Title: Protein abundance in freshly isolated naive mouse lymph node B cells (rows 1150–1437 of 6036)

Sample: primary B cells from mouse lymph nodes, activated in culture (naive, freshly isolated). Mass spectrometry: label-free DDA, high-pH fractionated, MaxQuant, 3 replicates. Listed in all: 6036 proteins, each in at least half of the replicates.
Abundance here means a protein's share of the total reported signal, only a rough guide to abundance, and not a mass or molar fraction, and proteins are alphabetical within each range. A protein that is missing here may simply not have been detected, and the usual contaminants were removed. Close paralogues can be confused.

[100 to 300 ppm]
{"Gene": "Aip", "Name": "AH receptor-interacting protein"}
{"Gene": "Arhgap1", "Name": "Rho GTPase-activating protein 1"}
{"Gene": "Atp2a2", "Name": "Sarcoplasmic/endoplasmic reticulum calcium ATPase 2"}
{"Gene": "Calu", "Name": "Calumenin"}
{"Gene": "Casp8", "Name": "Caspase-8"}
{"Gene": "Cd37", "Name": "Leukocyte antigen CD37"}
{"Gene": "Cdk11b", "Name": "Cyclin-dependent kinase 11B"}
{"Gene": "Cggbp1", "Name": "CGG triplet repeat-binding protein 1"}
{"Gene": "Cr2", "Name": "Complement receptor type 2"}
{"Gene": "Cybb", "Name": "NADPH oxidase 2"}
{"Gene": "Dnajb11", "Name": "DnaJ homolog subfamily B member 11"}
{"Gene": "Dok3", "Name": "Docking protein 3"}
{"Gene": "Dpf2", "Name": "Zinc finger protein ubi-d4"}
{"Gene": "Flnb", "Name": "Filamin-B"}
{"Gene": "Frg1", "Name": "Protein FRG1"}
{"Gene": "Glo1", "Name": "Lactoylglutathione lyase"}
{"Gene": "Hdlbp", "Name": "Vigilin"}
{"Gene": "Hectd4", "Name": "HECT domain E3 ubiquitin protein ligase 4"}
{"Gene": "Huwe1", "Name": "E3 ubiquitin-protein ligase HUWE1"}
{"Gene": "Ikzf1", "Name": "DNA-binding protein Ikaros"}
{"Gene": "Irgm1", "Name": "Immunity-related GTPase family M protein 1"}
{"Gene": "Map2k2", "Name": "Dual specificity mitogen-activated protein kinase kinase 2"}
{"Gene": "Mlec", "Name": "Malectin"}
{"Gene": "Napa", "Name": "Alpha-soluble NSF attachment protein"}
{"Gene": "Nat10", "Name": "RNA cytidine acetyltransferase"}
{"Gene": "Ndufs2", "Name": "NADH dehydrogenase [ubiquinone] iron-sulfur protein 2, mitochondrial"}
{"Gene": "Nrdc", "Name": "Nardilysin"}
{"Gene": "Nudc", "Name": "Nuclear migration protein nudC"}
{"Gene": "Nup153", "Name": "Nuclear pore complex protein Nup153"}
{"Gene": "Nup155", "Name": "Nuclear pore complex protein Nup155"}
{"Gene": "Ola1", "Name": "Obg-like ATPase 1"}
{"Gene": "Opa1", "Name": "Dynamin-like GTPase OPA1, mitochondrial"}
{"Gene": "Pfkp", "Name": "ATP-dependent 6-phosphofructokinase, platelet type"}
{"Gene": "Pgm1", "Name": "Phosphoglucomutase-1"}
{"Gene": "Ppp6r1", "Name": "Serine/threonine-protein phosphatase 6 regulatory subunit 1"}
{"Gene": "Ptprcap", "Name": "Protein tyrosine phosphatase receptor type C-associated protein"}
{"Gene": "Pycr3", "Name": "Pyrroline-5-carboxylate reductase 3"}
{"Gene": "Ranbp1", "Name": "Ran-specific GTPase-activating protein"}
{"Gene": "RTRAF", "Name": "RNA transcription, translation and transport factor protein"}
{"Gene": "Samm50", "Name": "Sorting and assembly machinery component 50 homolog"}
{"Gene": "Scp2", "Name": "Sterol carrier protein 2"}
{"Gene": "Snap29", "Name": "Synaptosomal-associated protein 29"}
{"Gene": "Srp68", "Name": "Signal recognition particle subunit SRP68"}
{"Gene": "Srp72", "Name": "Signal recognition particle subunit SRP72"}
{"Gene": "Strbp", "Name": "Spermatid perinuclear RNA-binding protein"}
{"Gene": "Surf6", "Name": "Surfeit locus protein 6"}
{"Gene": "Tmsb10", "Name": "Thymosin beta-10"}
{"Gene": "Ttc38", "Name": "Tetratricopeptide repeat protein 38"}
{"Gene": "Ttn", "Name": "Titin"}
{"Gene": "Ube2d3", "Name": "Ubiquitin-conjugating enzyme E2 D3"}
{"Gene": "Ugp2", "Name": "UTP--glucose-1-phosphate uridylyltransferase"}
{"Gene": "Vps26a", "Name": "Vacuolar protein sorting-associated protein 26A"}
{"Gene": "Xpo7", "Name": "Exportin-7"}

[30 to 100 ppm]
{"Gene": "Abcf1", "Protein": "ATP-binding cassette sub-family F member 1"}
{"Gene": "Abi1", "Protein": "Abl interactor 1"}
{"Gene": "Abi3", "Protein": "ABI gene family member 3"}
{"Gene": "Acadm", "Protein": "Medium-chain specific acyl-CoA dehydrogenase, mitochondrial"}
{"Gene": "Adprs", "Protein": "ADP-ribosylhydrolase ARH3"}
{"Gene": "Afg2a", "Protein": "ATPase family gene 2 protein homolog A"}
{"Gene": "Ago1", "Protein": "Protein argonaute-1"}
{"Gene": "Akr1b10", "Protein": "aldose reductase"}
{"Gene": "Akr7a2", "Protein": "Aflatoxin B1 aldehyde reductase member 2"}
{"Gene": "Aldh3a2", "Protein": "Aldehyde dehydrogenase family 3 member A2"}
{"Gene": "Anxa1", "Protein": "Annexin A1"}
{"Gene": "Ap1g2", "Protein": "AP-1 complex subunit gamma-like 2"}
{"Gene": "Apmap", "Protein": "Adipocyte plasma membrane-associated protein"}
{"Gene": "Aprt", "Protein": "Adenine phosphoribosyltransferase"}
{"Gene": "Arf6", "Protein": "ADP-ribosylation factor 6"}
{"Gene": "Arhgef2", "Protein": "Rho guanine nucleotide exchange factor 2"}
{"Gene": "Atp5f1d", "Protein": "ATP synthase F(1) complex subunit delta, mitochondrial"}
{"Gene": "Atp5f1e", "Protein": "ATP synthase F(1) complex subunit epsilon, mitochondrial"}
{"Gene": "Atp6v0c", "Protein": "V-type proton ATPase 16 kDa proteolipid subunit c"}
{"Gene": "Atxn2l", "Protein": "Ataxin-2-like protein"}
{"Gene": "Bacc1", "Protein": "BPTF-associated chromatin complex component 1"}
{"Gene": "Bax", "Protein": "Apoptosis regulator BAX"}
{"Gene": "Baz1a", "Protein": "Bromodomain adjacent to zinc finger domain protein 1A"}
{"Gene": "Bcas2", "Protein": "Pre-mRNA-splicing factor SPF27"}
{"Gene": "Bcat2", "Protein": "Branched-chain-amino-acid aminotransferase, mitochondrial"}
{"Gene": "Blnk", "Protein": "B-cell linker protein"}
{"Gene": "Bptf", "Protein": "Bromodomain PHD finger transcription factor"}
{"Gene": "Cab39", "Protein": "Calcium-binding protein 39"}
{"Gene": "Calm3/Calm2/Calm1", "Protein": "Calmodulin-3"}
{"Gene": "Capns1", "Protein": "Calpain small subunit 1"}
{"Gene": "Caprin1", "Protein": "Caprin-1"}
{"Gene": "Ccdc12", "Protein": "Coiled-coil domain-containing protein 12"}
{"Gene": "Cdc73", "Protein": "Parafibromin"}
{"Gene": "Cdk13", "Protein": "Cyclin-dependent kinase 13"}
{"Gene": "Cdkn1b", "Protein": "Cyclin-dependent kinase inhibitor 1B"}
{"Gene": "Cdv3", "Protein": "Protein CDV3"}
{"Gene": "Celf1", "Protein": "CUGBP Elav-like family member 1"}
{"Gene": "Chmp1b1", "Protein": "Charged multivesicular body protein 1B1"}
{"Gene": "Chmp4b", "Protein": "Charged multivesicular body protein 4b"}
{"Gene": "Cisd1", "Protein": "CDGSH iron-sulfur domain-containing protein 1"}
{"Gene": "Ckap5", "Protein": "Cytoskeleton-associated protein 5"}
{"Gene": "Cnbp", "Protein": "CCHC-type zinc finger nucleic acid binding protein"}
{"Gene": "Cobll1", "Protein": "Cordon-bleu protein-like 1"}
{"Gene": "Copg2", "Protein": "Coatomer subunit gamma-2"}
{"Gene": "Cops2", "Protein": "COP9 signalosome complex subunit 2"}
{"Gene": "Cpne3", "Protein": "Copine-3"}
{"Gene": "Cpsf1", "Protein": "Cleavage and polyadenylation specificity factor subunit 1"}
{"Gene": "Csnk2a1", "Protein": "Casein kinase II subunit alpha"}
{"Gene": "Cstf1", "Protein": "Cleavage stimulation factor subunit 1"}
{"Gene": "Ctdp1", "Protein": "RNA polymerase II subunit A C-terminal domain phosphatase"}
{"Gene": "Ctsc", "Protein": "Dipeptidyl peptidase 1"}
{"Gene": "Ctsz", "Protein": "Cathepsin Z"}
{"Gene": "Cul3", "Protein": "Cullin-3"}
{"Gene": "Def6", "Protein": "Differentially expressed in FDCP 6"}
{"Gene": "Dido1", "Protein": "Death-inducer obliterator 1"}
{"Gene": "Dnttip2", "Protein": "Deoxynucleotidyltransferase terminal-interacting protein 2"}
{"Gene": "Dpm1", "Protein": "Dolichol-phosphate mannosyltransferase subunit 1"}
{"Gene": "Dus3l", "Protein": "tRNA-dihydrouridine(47) synthase [NAD(P)(+)]-like"}
{"Gene": "Dync1li1", "Protein": "Cytoplasmic dynein 1 light intermediate chain 1"}
{"Gene": "Ebna1bp2", "Protein": "Probable rRNA-processing protein EBP2"}
{"Gene": "Echs1", "Protein": "Enoyl-CoA hydratase, mitochondrial"}
{"Gene": "Eed", "Protein": "Polycomb protein EED"}
{"Gene": "Eif3f", "Protein": "Eukaryotic translation initiation factor 3 subunit F"}
{"Gene": "Eif3h", "Protein": "Eukaryotic translation initiation factor 3 subunit H"}
{"Gene": "Eif3i", "Protein": "Eukaryotic translation initiation factor 3 subunit I"}
{"Gene": "Eif3m", "Protein": "Eukaryotic translation initiation factor 3 subunit M"}
{"Gene": "Eif4e", "Protein": "Eukaryotic translation initiation factor 4E"}
{"Gene": "Eif4g2", "Protein": "Eukaryotic translation initiation factor 4 gamma 2"}
{"Gene": "Eif4h", "Protein": "Eukaryotic translation initiation factor 4H"}
{"Gene": "Eml3", "Protein": "Echinoderm microtubule-associated protein-like 3"}
{"Gene": "Epb41", "Protein": "Protein 4.1"}
{"Gene": "Erap1", "Protein": "Endoplasmic reticulum aminopeptidase 1"}
{"Gene": "Etf1", "Protein": "Eukaryotic peptide chain release factor subunit 1"}
{"Gene": "Etfdh", "Protein": "Electron transfer flavoprotein-ubiquinone oxidoreductase, mitochondrial"}
{"Gene": "Exosc6", "Protein": "Exosome complex component MTR3"}
{"Gene": "Exosc7", "Protein": "Exosome complex exonuclease RRP42"}
{"Gene": "Exosc9", "Protein": "Exosome complex component RRP45"}
{"Gene": "Faf2", "Protein": "FAS-associated factor 2"}
{"Gene": "Fam98b", "Protein": "Protein FAM98B"}
{"Gene": "Fdxr", "Protein": "NADPH:adrenodoxin oxidoreductase, mitochondrial"}
{"Gene": "Fgd3", "Protein": "FYVE, RhoGEF and PH domain-containing protein 3"}
{"Gene": "Fkbp15", "Protein": "FK506-binding protein 15"}
{"Gene": "Fli1", "Protein": "Friend leukemia integration 1 transcription factor"}
{"Gene": "Ftl1", "Protein": "Ferritin light chain 1"}
{"Gene": "G3bp1", "Protein": "Ras GTPase-activating protein-binding protein 1"}
{"Gene": "Gatad2a", "Protein": "Transcriptional repressor p66 alpha"}
{"Gene": "Gatad2b", "Protein": "Transcriptional repressor p66-beta"}
{"Gene": "Gbp3", "Protein": "Guanylate-binding protein 3"}
{"Gene": "Gfus", "Protein": "GDP-L-fucose synthase"}
{"Gene": "Gmps", "Protein": "GMP synthase [glutamine-hydrolyzing]"}
{"Gene": "Gnai3", "Protein": "Guanine nucleotide-binding protein G(i) subunit alpha-3"}
{"Gene": "Gpx4", "Protein": "Phospholipid hydroperoxide glutathione peroxidase GPX4"}
{"Gene": "Grk6", "Protein": "G protein-coupled receptor kinase 6"}
{"Gene": "H2ax", "Protein": "Histone H2AX"}
{"Gene": "Hadh", "Protein": "Hydroxyacyl-coenzyme A dehydrogenase, mitochondrial"}
{"Gene": "Hbb-b1/Hbb-b2", "Protein": "Hemoglobin subunit beta-1"}
{"Gene": "Heatr1", "Protein": "HEAT repeat-containing protein 1"}
{"Gene": "Herc4", "Protein": "Probable E3 ubiquitin-protein ligase HERC4"}
{"Gene": "Hexb", "Protein": "Beta-hexosaminidase subunit beta"}
{"Gene": "Hibch", "Protein": "3-hydroxyisobutyryl-CoA hydrolase, mitochondrial"}
{"Gene": "Hsd17b11", "Protein": "Estradiol 17-beta-dehydrogenase 11"}
{"Gene": "Hsd17b12", "Protein": "Very-long-chain 3-oxoacyl-CoA reductase"}
{"Gene": "Iah1", "Protein": "Isoamyl acetate-hydrolyzing esterase 1 homolog"}
{"Gene": "Iars1", "Protein": "Isoleucine--tRNA ligase, cytoplasmic"}
{"Gene": "Ifi30", "Protein": "Gamma-interferon-inducible lysosomal thiol reductase"}
{"Gene": "Ifi35", "Protein": "Interferon-induced 35 kDa protein homolog"}
{"Gene": "Ilkap", "Protein": "Integrin-linked kinase-associated serine/threonine phosphatase 2C"}
{"Gene": "Isg20l2", "Protein": "Interferon-stimulated 20 kDa exonuclease-like 2"}
{"Gene": "Ist1", "Protein": "IST1 homolog"}
{"Gene": "Itpr1", "Protein": "Inositol 1,4,5-trisphosphate-gated calcium channel ITPR1"}
{"Gene": "Jak1", "Protein": "Tyrosine-protein kinase JAK1"}
{"Gene": "Kbtbd11", "Protein": "Kelch repeat and BTB domain-containing protein 11"}
{"Gene": "Kcnab2", "Protein": "Voltage-gated potassium channel subunit beta-2"}
{"Gene": "Larp7", "Protein": "La-related protein 7"}
{"Gene": "Mbd2", "Protein": "Methyl-CpG-binding domain protein 2"}
{"Gene": "Mcm2", "Protein": "DNA replication licensing factor MCM2"}
{"Gene": "Mcm3", "Protein": "DNA replication licensing factor MCM3"}
{"Gene": "Msh2", "Protein": "DNA mismatch repair protein Msh2"}
{"Gene": "Mvp", "Protein": "Major vault protein"}
{"Gene": "Myh4", "Protein": "Myosin-4"}
{"Gene": "Naca", "Protein": "Nascent polypeptide-associated complex subunit alpha, muscle-specific form"}
{"Gene": "Ndufa10", "Protein": "NADH dehydrogenase [ubiquinone] 1 alpha subcomplex subunit 10, mitochondrial"}
{"Gene": "Ndufa12", "Protein": "NADH dehydrogenase [ubiquinone] 1 alpha subcomplex subunit 12"}
{"Gene": "Ndufa9", "Protein": "NADH dehydrogenase [ubiquinone] 1 alpha subcomplex subunit 9, mitochondrial"}
{"Gene": "Ndufb4", "Protein": "NADH dehydrogenase [ubiquinone] 1 beta subcomplex subunit 4"}
{"Gene": "Nhp2", "Protein": "H/ACA ribonucleoprotein complex subunit 2"}
{"Gene": "Nipbl", "Protein": "Nipped-B-like protein"}
{"Gene": "Nmt1", "Protein": "Glycylpeptide N-tetradecanoyltransferase 1"}
{"Gene": "Nolc1", "Protein": "Nucleolar and coiled-body phosphoprotein 1"}
{"Gene": "Nt5c", "Protein": "5'(3')-deoxyribonucleotidase, cytosolic type"}
{"Gene": "Nt5c3a", "Protein": "Cytosolic 5'-nucleotidase 3A"}
{"Gene": "Osbp", "Protein": "Oxysterol-binding protein 1"}
{"Gene": "Osgep", "Protein": "tRNA N6-adenosine threonylcarbamoyltransferase"}
{"Gene": "Oxct1", "Protein": "Succinyl-CoA:3-ketoacid coenzyme A transferase 1, mitochondrial"}
{"Gene": "Oxsr1", "Protein": "Serine/threonine-protein kinase OSR1"}
{"Gene": "Pacs1", "Protein": "Phosphofurin acidic cluster sorting protein 1"}
{"Gene": "Pcif1", "Protein": "mRNA (2'-O-methyladenosine-N(6)-)-methyltransferase"}
{"Gene": "Pcmt1", "Protein": "Protein-L-isoaspartate(D-aspartate) O-methyltransferase"}
{"Gene": "Pdcd11", "Protein": "Protein RRP5 homolog"}
{"Gene": "Pdcd5", "Protein": "Programmed cell death protein 5"}
{"Gene": "Pdlim1", "Protein": "PDZ and LIM domain protein 1"}
{"Gene": "Pfdn2", "Protein": "Prefoldin subunit 2"}
{"Gene": "Pgp", "Protein": "Glycerol-3-phosphate phosphatase"}
{"Gene": "Pgrmc2", "Protein": "Membrane-associated progesterone receptor component 2"}
{"Gene": "Phf5a", "Protein": "PHD finger-like domain-containing protein 5A"}
{"Gene": "Pi4ka", "Protein": "Phosphatidylinositol 4-kinase alpha"}
{"Gene": "Pitrm1", "Protein": "Presequence protease, mitochondrial"}
{"Gene": "Pkn1", "Protein": "Serine/threonine-protein kinase N1"}
{"Gene": "Plgrkt", "Protein": "Plasminogen receptor (KT)"}
{"Gene": "Plpbp", "Protein": "Pyridoxal phosphate homeostasis protein"}
{"Gene": "Polr2e", "Protein": "DNA-directed RNA polymerases I, II, and III subunit RPABC1"}
{"Gene": "Ppa1", "Protein": "Inorganic pyrophosphatase"}
{"Gene": "Ppa2", "Protein": "Inorganic pyrophosphatase 2, mitochondrial"}
{"Gene": "Ppil1", "Protein": "Peptidyl-prolyl cis-trans isomerase-like 1"}
{"Gene": "Ppp1r8", "Protein": "Nuclear inhibitor of protein phosphatase 1"}
{"Gene": "Ppp2r2a", "Protein": "Serine/threonine-protein phosphatase 2A 55 kDa regulatory subunit B alpha isoform"}
{"Gene": "Ppp5c", "Protein": "Serine/threonine-protein phosphatase 5"}
{"Gene": "Ppp6c", "Protein": "Serine/threonine-protein phosphatase 6 catalytic subunit"}
{"Gene": "Ppp6r3", "Protein": "Serine/threonine-protein phosphatase 6 regulatory subunit 3"}
{"Gene": "Ppwd1", "Protein": "Peptidylprolyl isomerase domain and WD repeat-containing protein 1"}
{"Gene": "Prdx3", "Protein": "Thioredoxin-dependent peroxide reductase, mitochondrial"}
{"Gene": "Prdx4", "Protein": "Peroxiredoxin-4"}
{"Gene": "Psmd7", "Protein": "26S proteasome non-ATPase regulatory subunit 7"}
{"Gene": "Psmd8", "Protein": "26S proteasome non-ATPase regulatory subunit 8"}
{"Gene": "Ptges3", "Protein": "Prostaglandin E synthase 3"}
{"Gene": "Ptpn11", "Protein": "Tyrosine-protein phosphatase non-receptor type 11"}
{"Gene": "Pum3", "Protein": "Pumilio homolog 3"}
{"Gene": "Pura", "Protein": "Transcriptional activator protein Pur-alpha"}
{"Gene": "Pxk", "Protein": "PX domain-containing protein kinase-like protein"}
{"Gene": "Pym1", "Protein": "Partner of Y14 and mago"}
{"Gene": "Ralgps2", "Protein": "Ras-specific guanine nucleotide-releasing factor RalGPS2"}
{"Gene": "Rasgrp2", "Protein": "RAS guanyl-releasing protein 2"}
{"Gene": "Rbbp6", "Protein": "E3 ubiquitin-protein ligase RBBP6"}
{"Gene": "Rbm10", "Protein": "RNA-binding protein 10"}
{"Gene": "Rbm26", "Protein": "RNA-binding protein 26"}
{"Gene": "Rdh12", "Protein": "Retinol dehydrogenase 12"}
{"Gene": "Rdx", "Protein": "Radixin"}
{"Gene": "Rela", "Protein": "Transcription factor p65"}
{"Gene": "Rnpep", "Protein": "Aminopeptidase B"}
{"Gene": "Rnps1", "Protein": "RNA-binding protein with serine-rich domain 1"}
{"Gene": "Rtf1", "Protein": "RNA polymerase-associated protein RTF1 homolog"}
{"Gene": "Scfd1", "Protein": "Sec1 family domain-containing protein 1"}
{"Gene": "Sec11a", "Protein": "Signal peptidase complex catalytic subunit SEC11A"}
{"Gene": "Sec61a1", "Protein": "Protein transport protein Sec61 subunit alpha isoform 1"}
{"Gene": "Septin2", "Protein": "Septin-2"}
{"Gene": "Septin9", "Protein": "Septin-9"}
{"Gene": "Sf3b6", "Protein": "Splicing factor 3B subunit 6"}
{"Gene": "Sh3bgrl", "Protein": "Adapter Sh3bgrl"}
{"Gene": "Smap", "Protein": "Small acidic protein"}
{"Gene": "Smarca2", "Protein": "SWI/SNF-related matrix-associated actin-dependent regulator of chromatin subfamily A member 2"}
{"Gene": "Smarcb1", "Protein": "SWI/SNF-related matrix-associated actin-dependent regulator of chromatin subfamily B member 1"}
{"Gene": "Smndc1", "Protein": "Survival of motor neuron-related-splicing factor 30"}
{"Gene": "Snrpc", "Protein": "U1 small nuclear ribonucleoprotein C"}
{"Gene": "Snrpe", "Protein": "Small nuclear ribonucleoprotein E"}
{"Gene": "Spcs3", "Protein": "Signal peptidase complex subunit 3"}
{"Gene": "Srp54", "Protein": "Signal recognition particle subunit SRP54"}
{"Gene": "Srsf10", "Protein": "Serine/arginine-rich splicing factor 10"}
{"Gene": "Srsf11", "Protein": "Serine and arginine-rich splicing factor 11"}
{"Gene": "Srsf6", "Protein": "Serine/arginine-rich splicing factor 6"}
{"Gene": "Ssbp1", "Protein": "Single-stranded DNA-binding protein, mitochondrial"}
{"Gene": "Stap1", "Protein": "Signal-transducing adaptor protein 1"}
{"Gene": "Stat6", "Protein": "Signal transducer and transcription activator 6"}
{"Gene": "Sugt1", "Protein": "Protein SGT1 homolog"}
{"Gene": "Syne3", "Protein": "Nesprin-3"}
{"Gene": "Tbc1d1", "Protein": "TBC1 domain family member 1"}
{"Gene": "Tbc1d10c", "Protein": "Carabin"}
{"Gene": "Tfip11", "Protein": "Tuftelin-interacting protein 11"}
{"Gene": "Tlr9", "Protein": "Toll-like receptor 9"}
{"Gene": "Tm9sf2", "Protein": "Transmembrane 9 superfamily member 2"}
{"Gene": "Tmem43", "Protein": "Transmembrane protein 43"}
{"Gene": "Tnfaip8l2", "Protein": "Tumor necrosis factor alpha-induced protein 8-like protein 2"}
{"Gene": "Tp53bp1", "Protein": "TP53-binding protein 1"}
{"Gene": "Traf3ip3", "Protein": "TRAF3-interacting JNK-activating modulator"}
{"Gene": "Trim25", "Protein": "E3 ubiquitin/ISG15 ligase TRIM25"}
{"Gene": "Txnrd1", "Protein": "Thioredoxin reductase 1, cytoplasmic"}
{"Gene": "Uap1l1", "Protein": "UDP-N-acetylhexosamine pyrophosphorylase-like protein 1"}
{"Gene": "Uba7", "Protein": "Ubiquitin-like modifier-activating enzyme 7"}
{"Gene": "Ubap2l", "Protein": "Ubiquitin-associated protein 2-like"}
{"Gene": "Ube2k", "Protein": "Ubiquitin-conjugating enzyme E2 K"}
{"Gene": "Ube2m", "Protein": "NEDD8-conjugating enzyme Ubc12"}
{"Gene": "Uqcrh", "Protein": "Cytochrome b-c1 complex subunit 6, mitochondrial"}
{"Gene": "Usp4", "Protein": "Ubiquitin carboxyl-terminal hydrolase 4"}
{"Gene": "Vac14", "Protein": "Protein VAC14 homolog"}
{"Gene": "Vapb", "Protein": "Vesicle-associated membrane protein-associated protein B"}
{"Gene": "Vcpip1", "Protein": "Deubiquitinating protein VCPIP1"}
{"Gene": "Wasf2", "Protein": "Actin-binding protein WASF2"}
{"Gene": "Washc2", "Protein": "WASH complex subunit 2"}
{"Gene": "Wdr82", "Protein": "WD repeat-containing protein 82"}
{"Gene": "Xab2", "Protein": "Pre-mRNA-splicing factor SYF1"}
{"Gene": "Xrcc6", "Protein": "X-ray repair cross-complementing protein 6"}
{"Gene": "Ykt6", "Protein": "Synaptobrevin homolog YKT6"}
{"Gene": "Yy1", "Protein": "Transcriptional repressor protein YY1"}
{"Gene": "Zc3h4", "Protein": "Zinc finger CCCH domain-containing protein 4"}
{"Gene": "Zc3h7b", "Protein": "Zinc finger CCCH type containing 7B"}
{"Gene": "Znf638", "Protein": "Zinc finger protein 638"}